**Felis catus Large ribosomal subunit protein P2 (RPLP2)**

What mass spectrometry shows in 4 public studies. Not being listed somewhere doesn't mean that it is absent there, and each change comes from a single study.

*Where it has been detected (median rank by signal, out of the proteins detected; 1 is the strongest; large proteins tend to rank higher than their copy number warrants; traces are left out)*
- oocytes	no. 170 of 3200 (1 study)
- brain	no. 430 of 1300 (1 study)
- renal medulla	no. 920 of 2400 (1 study)
- renal cortex	no. 1100 of 2600 (1 study)
- connective tissue	no. 1000 of 1800 (1 study)